== SAOUHSC_01114, Fibrinogen-binding protein in Staphylococcus aureus [Q2FZB8] ==

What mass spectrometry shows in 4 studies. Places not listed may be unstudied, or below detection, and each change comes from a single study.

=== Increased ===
• Staphylococcus aureus NCTC 8325 cultures in exponential growth phase | 0.39 µM I16 vs DMSO, exponential phase | 7.2× (n=3)
• Staphylococcus aureus NCTC 8325 cultures in exponential growth phase | 3.13 µM I16 vs DMSO, exponential phase | 19× (n=3)
• Staphylococcus aureus NCTC 8325 cultures in stationary growth phase | 3.13 µM I16 vs DMSO, stationary phase | 6.9× (n=3)
• Staphylococcus aureus NCTC 8325 bacteria adhered to 3D-printed Ti-6Al-4V ELI surfaces for 8 h | TiO2 nanotube surface vs plain 3D-printed titanium surface | quantified only in TiO2 nanotubes (n=3)

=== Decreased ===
• Staphylococcus aureus NCTC 8325 cells grown in B medium | sorafenib-resistant isolate (1st) vs wild type | 4.8× (n=4)
• Staphylococcus aureus USA300 JE2 strains grown in Mueller-Hinton broth | monensin-resistant mutant 2 vs susceptible parent strain | 1.8× (n=2)
• Staphylococcus aureus USA300 JE2 strains grown in Mueller-Hinton broth | monensin-resistant mutant 4 vs susceptible parent strain | 1.9× (n=2)